== Polyribonucleotide nucleotidyltransferase (pnp) in Escherichia coli [P05055] ==

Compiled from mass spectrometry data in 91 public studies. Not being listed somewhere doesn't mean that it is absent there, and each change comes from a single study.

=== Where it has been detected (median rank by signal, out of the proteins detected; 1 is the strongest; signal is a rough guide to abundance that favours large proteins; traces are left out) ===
- cultured cells (Escherichia coli with Piromyces finnis) | rank 41 of 1600 (1 study)
- cultured cells (Escherichia coli with Escherichia virus T7) | rank 64 of 2700 (1 study)
- adhered cells | rank 42 of 1000 (1 study)
- bdelloplasts (Escherichia coli with Bdellovibrio bacteriovorus) | rank 34 of 670 (1 study)
- biofilm | rank 80 of 2100 (2 studies, 72 to 87)
- cultured cells | rank 99 of 1600 (72 studies, middle half 76 to 160)
- cultured cells (Escherichia coli with Eggerthella lenta) | rank 100 of 1300 (1 study)
- cultured cells (Escherichia coli with Escherichia phage hildybeyeler) | rank 180 of 2400 (1 study)
- SNU-C5 cells (Homo sapiens with Escherichia coli) | rank 2800 of 9100 (1 study)

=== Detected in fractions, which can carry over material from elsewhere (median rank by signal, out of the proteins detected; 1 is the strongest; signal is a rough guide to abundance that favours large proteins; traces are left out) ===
- cultured cells, membrane vesicles, gradient fraction 2 | rank 7 of 760 (1 study)
- cultured cells, OOPS interphase | rank 9 of 1100 (1 study)
- cultured cells, 20S particles | rank 17 of 1100 (1 study)
- cultured cells, 40S particles | rank 34 of 1000 (1 study)
- cultured cells, membrane vesicles, gradient fraction 11 | rank 56 of 1900 (1 study)
- cultured cells, 30S ribosomal particles | rank 44 of 1000 (1 study)
- cultured cells, membrane vesicles, gradient fraction 3 | rank 61 of 1600 (1 study)
- cultured cells, membrane vesicles, gradient fraction 10 | rank 68 of 1100 (1 study)
- culture medium (Escherichia phage lambda with Escherichia coli) | rank 78 of 1500 (1 study)
- colony biofilm, outer membrane and extracellular matrix | rank 54 of 610 (1 study)
- cultured cells, 50S ribosomal particles | rank 65 of 860 (1 study)
- cultured cells, membrane vesicles, gradient fraction 8 | rank 100 of 2000 (1 study)
- cultured cells, membrane vesicles | rank 92 of 1500 (1 study)
- cultured cells, membranes | rank 120 of 1600 (2 studies, 110 to 120)
- cultured cells, inclusion bodies | rank 100 of 1100 (1 study)
- cultured cells, soluble high molecular weight fraction | rank 150 of 1800 (1 study)
- cultured cells, membrane vesicles, gradient fraction 7 | rank 160 of 2000 (1 study)
- cultured cells, insoluble fraction | rank 160 of 1900 (3 studies, 140 to 210)
- cultured cells, soluble fraction | rank 170 of 2100 (1 study)
- cultured cells, Tris/Triton X-100-soluble fraction | rank 130 of 820 (1 study)
- cultured cells, Tris-soluble fraction | rank 130 of 830 (1 study)
- cultured cells, Tris/SDS-soluble fraction | rank 120 of 650 (1 study)
- cultured cells, ribosomes | rank 130 of 660 (1 study)
- cultured cells, membrane vesicles, gradient fraction 6 | rank 280 of 2000 (1 study)
- cultured cells, membrane vesicles, gradient fraction 5 | rank 340 of 2000 (1 study)
- cultured cells, membrane vesicles, gradient fraction 4 | rank 340 of 2000 (1 study)
- cultured cells, cell surface | rank 200 of 700 (1 study)
- cultured cells, protein aggregates | rank 420 of 2400 (1 study)

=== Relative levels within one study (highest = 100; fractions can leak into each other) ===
- fractions of cultured cells: membrane vesicles, gradient fraction 2 100, membrane vesicles, gradient fraction 3 34, membrane vesicles, gradient fraction 11 25, membrane vesicles, gradient fraction 8 22, down to membrane vesicles, gradient fraction 5 9

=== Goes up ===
- periplasmic hGH production (DsbA signal peptide) vs empty vector [Escherichia coli W3110 Δrha cells carrying a rhamnose-inducible expression vector, grown in LB]: 1.8× (n=3)
- evolved K4Me1 vs K4e parental strain, during mevalonate production [engineered formatotrophic Escherichia coli K4 strains carrying the mevalonate pathway plasmid]: 1.6× (n=4)
- EPEC-0 infection (2 h) vs uninfected [human SNU-C5 colorectal cancer cells]: 9.8× (n=2)
- EPEC-1 infection (2 h) vs uninfected [human SNU-C5 colorectal cancer cells]: 51× (n=2)
- EPEC-2 infection (2 h) vs uninfected [human SNU-C5 colorectal cancer cells]: 41× (n=2)
- EPEC-1 TirAA infection (2 h) vs uninfected [human SNU-C5 colorectal cancer cells]: 61× (n=2)

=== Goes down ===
- strain LY177 vs strain BW25113, both in glucose [Escherichia coli cells grown in M9 minimal medium]: 2.3× (n=3)
- stationary phase (22 h) vs exponential phase (3 h) [Escherichia coli BLR(DE3) cells grown in Luria Bertani broth]: 1.8× (n=5)

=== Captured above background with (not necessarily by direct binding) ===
- CsrA-GFP-FLAG pull-down vs untagged wild-type control [anti-FLAG pull-downs from enteropathogenic Escherichia coli E2348/69 cells]: quantified only in CsrA-GFP-FLAG (n=2)
- Resc4 pull-down vs column without bait [soluble lysate of Escherichia coli on Ni-NTA columns]: 5.9× (n=2)

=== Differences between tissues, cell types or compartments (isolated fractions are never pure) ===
- Tris/Triton X-100-soluble fraction vs Tris-soluble fraction [Escherichia coli K-12 MG1655 cells grown in LB to early stationary phase]: 2.8× higher (n=3)
- Tris/SDS-soluble fraction vs Tris-soluble fraction [Escherichia coli K-12 MG1655 cells grown in LB to early stationary phase]: 1.6× higher (n=3)
- outer membrane vesicles vs parent whole bacteria [Escherichia coli cultured cells]: 2.7× lower (n=3)